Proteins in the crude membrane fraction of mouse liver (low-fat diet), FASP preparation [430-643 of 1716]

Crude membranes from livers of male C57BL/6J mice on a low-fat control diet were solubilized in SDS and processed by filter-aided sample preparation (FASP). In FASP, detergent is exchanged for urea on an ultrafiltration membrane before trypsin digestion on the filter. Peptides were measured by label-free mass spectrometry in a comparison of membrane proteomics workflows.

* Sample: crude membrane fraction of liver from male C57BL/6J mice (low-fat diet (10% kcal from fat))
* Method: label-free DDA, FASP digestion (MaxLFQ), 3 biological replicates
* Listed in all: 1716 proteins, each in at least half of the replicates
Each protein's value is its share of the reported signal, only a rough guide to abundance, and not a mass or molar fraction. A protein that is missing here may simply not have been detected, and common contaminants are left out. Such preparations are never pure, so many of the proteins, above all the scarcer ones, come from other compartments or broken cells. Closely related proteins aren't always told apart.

| rank | symbol | protein | amount (%) | known location |
| --- | --- | --- | --- | --- |
| 430 | Bckdhb | 2-oxoisovalerate dehydrogenase subunit beta, mitochondrial | 0.053 | mitochondrion |
| 431 | Aldh8a1 | 2-aminomuconic semialdehyde dehydrogenase | 0.053 | cytoplasm |
| 432 | Rps13 | Small ribosomal subunit protein uS15 | 0.052 | cytoplasm and nucleus |
| 433 | Agxt2 | Alanine--glyoxylate aminotransferase 2, mitochondrial | 0.052 | mitochondrion |
| 434 | Psmc2 | 26S proteasome regulatory subunit 7 | 0.052 | cytoplasm |
| 435 | Ndufs2 | NADH dehydrogenase [ubiquinone] iron-sulfur protein 2, mitochondrial | 0.051 | mitochondrion |
| 436 | Rps15 | Small ribosomal subunit protein uS19 | 0.051 | cytoplasm |
| 437 | Cyp2c29 | Cytochrome P450 2C29 | 0.051 | endoplasmic reticulum and microsome membrane |
| 438 | Cyp3a11 | Cytochrome P450 3A11 | 0.051 | endoplasmic reticulum and microsome membrane |
| 439 | Por | NADPH--cytochrome P450 reductase | 0.051 | endoplasmic reticulum |
| 440 | Hsd17b6 | 17-beta-hydroxysteroid dehydrogenase type 6 | 0.051 | microsome membrane and early endosome membrane |
| 441 | Suox | Sulfite oxidase, mitochondrial | 0.05 | mitochondrion |
| 442 | Prps1 | Ribose-phosphate pyrophosphokinase 1 | 0.05 |  |
| 443 | Rpl4 | Large ribosomal subunit protein uL4 | 0.05 | cytoplasm |
| 444 | Mybbp1a | Myb-binding protein 1A | 0.05 | nucleus and nucleolus |
| 445 | Rpl30 | Large ribosomal subunit protein eL30 | 0.05 | cytoplasm |
| 446 | Hsd17b8 | (3R)-3-hydroxyacyl-CoA dehydrogenase | 0.05 | mitochondrion |
| 447 | Dmgdh | Dimethylglycine dehydrogenase, mitochondrial | 0.049 | mitochondrion |
| 448 | Cct7 | T-complex protein 1 subunit eta | 0.049 | cytoplasm |
| 449 | Arf3 | ADP-ribosylation factor 3 | 0.049 | Golgi and cytoplasm |
| 450 | Tubb2a | Tubulin beta-2A chain | 0.049 | cytoplasm and cytoskeleton |
| 451 | Cltc | Clathrin heavy chain 1 | 0.048 | cytoplasmic vesicle membrane and membrane |
| 452 | Ak3 | GTP:AMP phosphotransferase AK3, mitochondrial | 0.048 | mitochondrion |
| 453 | Pcyt2 | Ethanolamine-phosphate cytidylyltransferase | 0.048 |  |
| 454 | Immt | MICOS complex subunit Mic60 | 0.048 | mitochondrion |
| 455 | Atp2a1 | Sarcoplasmic/endoplasmic reticulum calcium ATPase 1 | 0.048 | endoplasmic reticulum and sarcoplasmic reticulum membrane |
| 456 | Alad | Delta-aminolevulinic acid dehydratase | 0.048 | cytoplasm and cytosol |
| 457 | Shmt1 | Serine hydroxymethyltransferase, cytosolic | 0.048 | cytoplasm |
| 458 | Slc25a1 | Tricarboxylate transport protein, mitochondrial | 0.048 | mitochondrion |
| 459 | Ighm | Immunoglobulin heavy constant mu | 0.048 | secreted and cell membrane |
| 460 | Mrpl12 | Large ribosomal subunit protein bL12m | 0.047 | mitochondrion |
| 461 | Psma6 | Proteasome subunit alpha type-6 | 0.047 | cytoplasm and nucleus |
| 462 | Psmc3 | 26S proteasome regulatory subunit 6A | 0.047 | cytoplasm and nucleus |
| 463 | Ctsd | Cathepsin D | 0.047 | lysosome and melanosome |
| 464 | Psmb6 | Proteasome subunit beta type-6 | 0.047 | cytoplasm and nucleus |
| 465 | Ddost | Dolichyl-diphosphooligosaccharide--protein glycosyltransferase 48 kDa subunit | 0.047 | endoplasmic reticulum |
| 466 | Rnh1 | Ribonuclease inhibitor | 0.046 | cytoplasm and nucleus |
| 467 | Cyp2d9 | Cytochrome P450 2D9 | 0.046 | endoplasmic reticulum and microsome membrane |
| 468 | Eif3j1 | Eukaryotic translation initiation factor 3 subunit J-A | 0.046 | cytoplasm |
| 469 | Tpm2 | Tropomyosin beta chain | 0.046 | cytoplasm and cytoskeleton |
| 470 | Acaa1a | 3-ketoacyl-CoA thiolase A, peroxisomal | 0.046 | peroxisome |
| 471 | Eef1d | Elongation factor 1-delta | 0.046 | nucleus |
| 472 | Aco1 | Cytoplasmic aconitate hydratase | 0.046 | cytoplasm and cytosol |
| 473 | Slc25a22 | Mitochondrial glutamate carrier 1 | 0.046 | mitochondrion |
| 474 | Rpl27a | Large ribosomal subunit protein uL15 | 0.045 | cytoplasm |
| 475 | Qprt | Nicotinate-nucleotide pyrophosphorylase [carboxylating] | 0.045 |  |
| 476 | Psmc5 | 26S proteasome regulatory subunit 8 | 0.045 | cytoplasm and nucleus |
| 477 | Msra | Mitochondrial peptide methionine sulfoxide reductase | 0.045 | mitochondrion and cytoplasm |
| 478 | Tst | Thiosulfate sulfurtransferase | 0.045 | mitochondrion |
| 479 | Sec61a1 | Protein transport protein Sec61 subunit alpha isoform 1 | 0.044 | endoplasmic reticulum |
| 480 | Fmo1 | Flavin-containing monooxygenase 1 | 0.044 | endoplasmic reticulum |
| 481 | Vapa | Vesicle-associated membrane protein-associated protein A | 0.044 | endoplasmic reticulum and cell membrane |
| 482 | Gpd2 | Glycerol-3-phosphate dehydrogenase, mitochondrial | 0.044 | mitochondrion |
| 483 | Gpt | Alanine aminotransferase 1 | 0.044 | cytoplasm |
| 484 | Acss2 | Acetyl-coenzyme A synthetase, cytoplasmic | 0.043 | cytoplasm and cytosol |
| 485 | Lgals9 | Galectin-9 | 0.043 | cytoplasm and nucleus |
| 486 | Cyp2a12 | Cytochrome P450 2A12 | 0.043 | endoplasmic reticulum and microsome membrane |
| 487 | Nat8f2 | N-acetyltransferase family 8 member 2 | 0.043 | membrane |
| 488 | Copb1 | Coatomer subunit beta | 0.042 | cytoplasm and Golgi |
| 489 | Got1 | Aspartate aminotransferase, cytoplasmic | 0.042 | cytoplasm |
| 490 | Myh9 | Myosin-9 | 0.042 | cytoplasm and cytoskeleton |
| 491 | Cryz | Quinone oxidoreductase | 0.042 | cytoplasm |
| 492 | Ybx1 | Y-box-binding protein 1 | 0.042 | cytoplasm and nucleus |
| 493 | Abhd14b | Putative protein-lysine deacylase ABHD14B | 0.042 | cytoplasm and nucleus |
| 494 | Nampt | Nicotinamide phosphoribosyltransferase | 0.041 | nucleus and cytoplasm |
| 495 | Myl11 | Myosin regulatory light chain 11 | 0.041 |  |
| 496 | Uba1 | Ubiquitin-like modifier-activating enzyme 1 | 0.041 | cytoplasm and mitochondrion |
| 497 | Ndufb6 | NADH dehydrogenase [ubiquinone] 1 beta subcomplex subunit 6 | 0.041 | mitochondrion |
| 498 | Acot4 | Peroxisomal succinyl-coenzyme A thioesterase | 0.041 | peroxisome |
| 499 | Nit2 | Omega-amidase NIT2 | 0.041 | cytoplasm |
| 500 | Crot | Peroxisomal carnitine O-octanoyltransferase | 0.041 | peroxisome |
| 501 | Nherf1 | Na(+)/H(+) exchange regulatory cofactor NHE-RF1 | 0.041 | cytoplasm and apical cell membrane |
| 502 | Ptbp1 | Polypyrimidine tract-binding protein 1 | 0.041 | nucleus |
| 503 | Rpl34 | Large ribosomal subunit protein eL34 | 0.041 | cytoplasm and cytosol |
| 504 | Fkbp2 | Peptidyl-prolyl cis-trans isomerase FKBP2 | 0.04 | endoplasmic reticulum |
| 505 | Rps28 | Small ribosomal subunit protein eS28 | 0.04 | cytoplasm and cytosol |
| 506 | Hmgcl | Hydroxymethylglutaryl-CoA lyase, mitochondrial | 0.04 | mitochondrion and peroxisome |
| 507 | Ndufs3 | NADH dehydrogenase [ubiquinone] iron-sulfur protein 3, mitochondrial | 0.04 | mitochondrion |
| 508 | Tdo2 | Tryptophan 2,3-dioxygenase | 0.04 |  |
| 509 | Rpn2 | Dolichyl-diphosphooligosaccharide--protein glycosyltransferase subunit 2 | 0.04 | endoplasmic reticulum |
| 510 | Rpl3 | Large ribosomal subunit protein uL3 | 0.04 | nucleus and nucleolus |
| 511 | Psmd7 | 26S proteasome non-ATPase regulatory subunit 7 | 0.04 |  |
| 512 | Copa | Coatomer subunit alpha | 0.04 | cytoplasm and Golgi |
| 513 | Uqcr10 | Cytochrome b-c1 complex subunit 9 | 0.04 | mitochondrion |
| 514 | Urah | 5-hydroxyisourate hydrolase | 0.04 | peroxisome |
| 515 | Psmb4 | Proteasome subunit beta type-4 | 0.04 | cytoplasm and nucleus |
| 516 | Mpc1 | Mitochondrial pyruvate carrier 1 | 0.04 | mitochondrion |
| 517 | Pter | N-acetyltaurine hydrolase | 0.04 | cytoplasm and cytosol |
| 518 | Acta1 | Actin, alpha skeletal muscle | 0.04 | cytoplasm and cytoskeleton |
| 519 | Eif3d | Eukaryotic translation initiation factor 3 subunit D | 0.039 | cytoplasm |
| 520 | Iqgap2 | Ras GTPase-activating-like protein IQGAP2 | 0.039 |  |
| 521 | Prkcsh | Glucosidase 2 subunit beta | 0.039 | endoplasmic reticulum |
| 522 | Actn4 | Alpha-actinin-4 | 0.039 | nucleus and cytoplasm |
| 523 | Rps26 | Small ribosomal subunit protein eS26 | 0.039 | cytoplasm and cytosol |
| 524 | Rps20 | Small ribosomal subunit protein uS10 | 0.039 | cytoplasm |
| 525 | Erh | Enhancer of rudimentary homolog | 0.038 | nucleus |
| 526 | Blvrb | Flavin reductase (NADPH) | 0.038 | cytoplasm |
| 527 | Lamp1 | Lysosome-associated membrane glycoprotein 1 | 0.038 | lysosome and endosome membrane |
| 528 | Dhdh | Trans-1,2-dihydrobenzene-1,2-diol dehydrogenase | 0.038 |  |
| 529 | Coasy | Bifunctional coenzyme A synthase | 0.038 | cytoplasm and mitochondrion |
| 530 | Galm | Galactose mutarotase | 0.038 | cytoplasm |
| 531 | Atp2a2 | Sarcoplasmic/endoplasmic reticulum calcium ATPase 2 | 0.038 | endoplasmic reticulum and sarcoplasmic reticulum membrane |
| 532 | Mettl26 | Methyltransferase-like 26 | 0.038 |  |
| 533 | Mtco2 | Cytochrome c oxidase subunit 2 | 0.038 | mitochondrion |
| 534 | Fdps | Farnesyl pyrophosphate synthase | 0.038 | cytoplasm |
| 535 | Anxa2 | Annexin A2 | 0.037 | secreted and extracellular space |
| 536 | Abat | 4-aminobutyrate aminotransferase, mitochondrial | 0.037 | mitochondrion |
| 537 | Timm13 | Mitochondrial import inner membrane translocase subunit Tim13 | 0.037 | mitochondrion |
| 538 | Atp1b1 | Sodium/potassium-transporting ATPase subunit beta-1 | 0.037 | cell membrane and apical cell membrane |
| 539 | Dnpep | Aspartyl aminopeptidase | 0.036 | cytoplasm |
| 540 | Lmna | Prelamin-A/C | 0.036 | nucleus and nucleoplasm |
| 541 | Q91V76 | Ester hydrolase C11orf54 homolog | 0.036 | nucleus and cytoplasm |
| 542 | Anxa7 | Annexin A7 | 0.036 |  |
| 543 | Eci2 | Enoyl-CoA delta isomerase 2 | 0.036 | mitochondrion and peroxisome |
| 544 | Aldh1b1 | Aldehyde dehydrogenase X, mitochondrial | 0.036 | mitochondrion |
| 545 | Ogdh | 2-oxoglutarate dehydrogenase complex component E1 | 0.036 | mitochondrion and nucleus |
| 546 | Lrrc59 | Leucine-rich repeat-containing protein 59 | 0.036 | microsome membrane and endoplasmic reticulum |
| 547 | Tomm22 | Mitochondrial import receptor subunit TOM22 homolog | 0.036 | mitochondrion |
| 548 | Tgm2 | Protein-glutamine gamma-glutamyltransferase 2 | 0.036 | cytoplasm and cytosol |
| 549 | Pnp | Purine nucleoside phosphorylase | 0.036 | cytoplasm |
| 550 | Oplah | 5-oxoprolinase | 0.036 | cytoplasm and cytosol |
| 551 | Acox2 | Peroxisomal acyl-coenzyme A oxidase 2 | 0.036 | peroxisome |
| 552 | Pgd | 6-phosphogluconate dehydrogenase, decarboxylating | 0.036 | cytoplasm |
| 553 | Ndufb10 | NADH dehydrogenase [ubiquinone] 1 beta subcomplex subunit 10 | 0.035 | mitochondrion |
| 554 | Rpl10 | Large ribosomal subunit protein uL16 | 0.035 | cytoplasm |
| 555 | Macroh2a1 | Core histone macro-H2A.1 | 0.035 | nucleus and chromosome |
| 556 | Rpl36a | Large ribosomal subunit protein eL42 | 0.035 | cytoplasm |
| 557 | Hnrnpf | Heterogeneous nuclear ribonucleoprotein F | 0.035 | nucleus and nucleoplasm |
| 558 | Stt3a | Dolichyl-diphosphooligosaccharide--protein glycosyltransferase subunit STT3A | 0.035 | endoplasmic reticulum |
| 559 | Dhfr | Dihydrofolate reductase | 0.035 | mitochondrion and cytoplasm |
| 560 | Serpina3k | Serine protease inhibitor A3K | 0.035 | secreted |
| 561 | Psmd2 | 26S proteasome non-ATPase regulatory subunit 2 | 0.035 |  |
| 562 | Rpl35a | Large ribosomal subunit protein eL33 | 0.034 | cytoplasm |
| 563 | Idh3a | Isocitrate dehydrogenase [NAD] subunit alpha, mitochondrial | 0.034 | mitochondrion |
| 564 | Fga | Fibrinogen alpha chain | 0.034 | secreted |
| 565 | Abcb11 | Bile salt export pump | 0.034 | apical cell membrane and recycling endosome membrane |
| 566 | Pctp | Phosphatidylcholine transfer protein | 0.034 | cytoplasm |
| 567 | Ndufv3 | NADH dehydrogenase [ubiquinone] flavoprotein 3, mitochondrial | 0.034 | mitochondrion |
| 568 | Ndufv2 | NADH dehydrogenase [ubiquinone] flavoprotein 2, mitochondrial | 0.034 | mitochondrion |
| 569 | Rps17 | Small ribosomal subunit protein eS17 | 0.034 | cytoplasm and nucleus |
| 570 | Ssr4 | Translocon-associated protein subunit delta | 0.034 | endoplasmic reticulum |
| 571 | Myl6 | Myosin light polypeptide 6 | 0.033 |  |
| 572 | Bphl | Serine hydrolase BPHL | 0.033 | mitochondrion |
| 573 | Sult1d1 | Sulfotransferase 1 family member D1 | 0.033 | cytoplasm |
| 574 | Cct5 | T-complex protein 1 subunit epsilon | 0.033 | cytoplasm and cytoskeleton |
| 575 | Txnl1 | Thioredoxin-like protein 1 | 0.033 | cytoplasm and nucleus |
| 576 | Ssr1 | Translocon-associated protein subunit alpha | 0.033 | endoplasmic reticulum |
| 577 | Mccc2 | Methylcrotonoyl-CoA carboxylase beta chain, mitochondrial | 0.033 | mitochondrion |
| 578 | Mug1 | Murinoglobulin-1 | 0.033 | secreted |
| 579 | Akr7a2 | Aflatoxin B1 aldehyde reductase member 2 | 0.033 | mitochondrion and Golgi |
| 580 | Pcbp1 | Poly(rC)-binding protein 1 | 0.033 | nucleus and cytoplasm |
| 581 | Gc | Vitamin D-binding protein | 0.033 | secreted |
| 582 | Snx2 | Sorting nexin-2 | 0.033 | early endosome membrane and cell projection |
| 583 | Psme1 | Proteasome activator complex subunit 1 | 0.033 |  |
| 584 | Sfxn1 | Sideroflexin-1 | 0.032 | mitochondrion |
| 585 | Gdi2 | Rab GDP dissociation inhibitor beta | 0.032 | cytoplasm and membrane |
| 586 | Gys2 | Glycogen [starch] synthase, liver | 0.032 |  |
| 587 | Rps15a | Small ribosomal subunit protein uS8 | 0.032 | cytoplasm and nucleus |
| 588 | Aldh5a1 | Succinate-semialdehyde dehydrogenase, mitochondrial | 0.032 | mitochondrion |
| 589 | Mvp | Major vault protein | 0.032 | cytoplasm and nucleus |
| 590 | Mal2 | Protein MAL2 | 0.032 | cell membrane and apical cell membrane |
| 591 | Pipox | Peroxisomal sarcosine oxidase | 0.032 | peroxisome |
| 592 | Decr2 | Peroxisomal 2,4-dienoyl-CoA reductase [(3E)-enoyl-CoA-producing] | 0.032 | peroxisome |
| 593 | Lap3 | Cytosol aminopeptidase | 0.032 | cytoplasm |
| 594 | Nsfl1c | NSFL1 cofactor p47 | 0.032 | nucleus and Golgi |
| 595 | Copg1 | Coatomer subunit gamma-1 | 0.032 | cytoplasm and cytosol |
| 596 | Pabpc1 | Polyadenylate-binding protein 1 | 0.032 | cytoplasm and stress granule |
| 597 | Acsm5 | Acyl-coenzyme A synthetase ACSM5, mitochondrial | 0.031 | mitochondrion |
| 598 | Atp11c | Phospholipid-transporting ATPase 11C | 0.031 | cell membrane and endoplasmic reticulum |
| 599 | Psmd13 | 26S proteasome non-ATPase regulatory subunit 13 | 0.031 |  |
| 600 | Apoc3 | Apolipoprotein C-III | 0.031 | secreted |
| 601 | Dynll2 | Dynein light chain 2, cytoplasmic | 0.031 | cytoplasm and cytoskeleton |
| 602 | Ywhaq | 14-3-3 protein theta | 0.031 | cytoplasm |
| 603 | Ndufb7 | NADH dehydrogenase [ubiquinone] 1 beta subcomplex subunit 7 | 0.031 | mitochondrion |
| 604 | Ttr | Transthyretin | 0.031 | secreted |
| 605 | Lactb | Serine beta-lactamase-like protein LACTB, mitochondrial | 0.03 | mitochondrion |
| 606 | Psmb8 | Proteasome subunit beta type-8 | 0.03 | cytoplasm and nucleus |
| 607 | Psmd11 | 26S proteasome non-ATPase regulatory subunit 11 | 0.03 |  |
| 608 | Fdx1 | Adrenodoxin, mitochondrial | 0.03 | mitochondrion |
| 609 | Dstn | Destrin | 0.03 |  |
| 610 | Ube2v1 | Ubiquitin-conjugating enzyme E2 variant 1 | 0.03 | nucleus |
| 611 | Irgm1 | Immunity-related GTPase family M protein 1 | 0.03 | Golgi and cell membrane |
| 612 | Aars1 | Alanine--tRNA ligase, cytoplasmic | 0.03 | cytoplasm and nucleus |
| 613 | Fkbp3 | Peptidyl-prolyl cis-trans isomerase FKBP3 | 0.03 | nucleus |
| 614 | Slc25a15 | Mitochondrial ornithine transporter 1 | 0.03 | mitochondrion |
| 615 | Psap | Prosaposin | 0.03 | secreted and lysosome |
| 616 | Cyp2c40 | Cytochrome P450 2C40 | 0.03 | endoplasmic reticulum and microsome membrane |
| 617 | Mmut | Methylmalonyl-CoA mutase, mitochondrial | 0.03 | mitochondrion and cytoplasm |
| 618 | Keg1 | Glycine N-acyltransferase-like protein Keg1 | 0.03 | cytoplasm and cytoskeleton |
| 619 | Chchd3 | MICOS complex subunit Mic19 | 0.029 | mitochondrion and cytoplasm |
| 620 | Reep6 | Receptor expression-enhancing protein 6 | 0.029 | endoplasmic reticulum and cytoplasmic vesicle |
| 621 | Serbp1 | SERPINE1 mRNA-binding protein 1 | 0.029 | cytoplasm and nucleus |
| 622 | Lrpprc | Leucine-rich PPR motif-containing protein, mitochondrial | 0.029 | mitochondrion and nucleus |
| 623 | Agmat | Guanidino acid hydrolase, mitochondrial | 0.029 | mitochondrion |
| 624 | Rpl15 | Large ribosomal subunit protein eL15 | 0.029 | cytoplasm |
| 625 | Tcp1 | T-complex protein 1 subunit alpha | 0.029 | cytoplasm and cytosol |
| 626 | Vim | Vimentin | 0.029 | cytoplasm and cytoskeleton |
| 627 | Ndufa9 | NADH dehydrogenase [ubiquinone] 1 alpha subcomplex subunit 9, mitochondrial | 0.029 | mitochondrion |
| 628 | Sec23a | Protein transport protein Sec23A | 0.028 | cytoplasmic vesicle and copii-coated vesicle membrane |
| 629 | Rps24 | Small ribosomal subunit protein eS24 | 0.028 | cytoplasm and nucleus |
| 630 | Anxa4 | Annexin A4 | 0.028 | zymogen granule membrane |
| 631 | Sigmar1 | Sigma non-opioid intracellular receptor 1 | 0.028 | nucleus and cytoplasmic vesicle |
| 632 | Psmd1 | 26S proteasome non-ATPase regulatory subunit 1 | 0.028 |  |
| 633 | Ndufv1 | NADH dehydrogenase [ubiquinone] flavoprotein 1, mitochondrial | 0.028 | mitochondrion |
| 634 | Rdh16 | Retinol dehydrogenase 16 | 0.028 | endoplasmic reticulum and microsome membrane |
| 635 | Ak4 | Adenylate kinase 4, mitochondrial | 0.028 | mitochondrion |
| 636 | Uqcrq | Cytochrome b-c1 complex subunit 8 | 0.028 | mitochondrion |
| 637 | Ctsh | Pro-cathepsin H | 0.028 | lysosome |
| 638 | Hprt1 | Hypoxanthine-guanine phosphoribosyltransferase | 0.028 | cytoplasm |
| 639 | Fam136a | Protein FAM136A | 0.028 |  |
| 640 | Ndufa5 | NADH dehydrogenase [ubiquinone] 1 alpha subcomplex subunit 5 | 0.028 | mitochondrion |
| 641 | Rpl38 | Large ribosomal subunit protein eL38 | 0.027 | cytoplasm |
| 642 | Acaca | Acetyl-CoA carboxylase 1 | 0.027 | cytoplasm and cytosol |
| 643 | Timm8a1 | Mitochondrial import inner membrane translocase subunit Tim8 A | 0.027 | mitochondrion |